# Plasmodium falciparum PF3D7_1105600 (Translocon component PTEX88)

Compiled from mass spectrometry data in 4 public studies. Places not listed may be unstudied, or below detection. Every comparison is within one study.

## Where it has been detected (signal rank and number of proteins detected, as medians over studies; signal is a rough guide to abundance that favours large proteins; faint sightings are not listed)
* asexual blood stage (Plasmodium falciparum with Homo sapiens) [#450 of 5900 (1 study)]
* gametocytes [#430 of 4300 (1 study)]
* cultured cells (Plasmodium falciparum with Homo sapiens) [#560 of 2500 (1 study)]
* cultured cells [#730 of 3800 (2 studies, 340 to 1100)]